**Arabidopsis thaliana Small ribosomal subunit protein uS5z (RPS2A)**

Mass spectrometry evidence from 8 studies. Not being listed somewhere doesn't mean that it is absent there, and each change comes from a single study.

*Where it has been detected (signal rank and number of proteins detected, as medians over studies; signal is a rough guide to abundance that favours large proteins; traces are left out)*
whole plant	#430 of 7700 (2 studies, 360 to 500)
seedling (Arabidopsis thaliana with Actinacidiphila bryophytorum)	#240 of 2400 (1 study)
seedling (Arabidopsis thaliana with Actinacidiphila cocklensis)	#280 of 2400 (1 study)
leaf	#980 of 3500 (4 studies, 180 to 1900)

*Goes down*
leaves of hydroponically grown Arabidopsis thaliana Col-0 wild-type plants; cold (5 °C, 7 days) at low light vs 20 °C at standard light, both with dexamethasone: 2-fold